Title: Them7, Thioesterase superfamily member 7 in Rattus norvegicus

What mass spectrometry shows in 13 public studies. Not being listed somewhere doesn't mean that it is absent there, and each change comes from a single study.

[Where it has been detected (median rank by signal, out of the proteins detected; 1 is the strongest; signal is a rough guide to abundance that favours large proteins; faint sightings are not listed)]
• primary hepatocytes [rank 1100 of 2200 (1 study)]
• liver [rank 1500 of 3700 (5 studies, 900 to 1900)]
• heart [rank 1800 of 4400 (3 studies, 1800 to 2100)]
• kidney [rank 3000 of 7600 (2 studies, 2900 to 3000)]
• kidney tubules [rank 2800 of 5900 (1 study)]
• atrial cardiomyocytes [rank 2900 of 4400 (1 study)]
• submandibular gland [rank 3000 of 4700 (1 study)]
• glomerulus [rank 3700 of 6200 (1 study)]
• bone marrow mesenchymal stromal cells [rank 5000 of 7300 (1 study)]

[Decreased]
• doxorubicin vs saline, in hearts of young Sprague-Dawley rats, males and females pooled: 1.5-fold (n=6)

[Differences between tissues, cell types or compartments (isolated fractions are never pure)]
• brain vs liver, in Rattus norvegicus: quantified only in liver (n=3)
• testis vs liver, in Rattus norvegicus: quantified only in liver (n=3)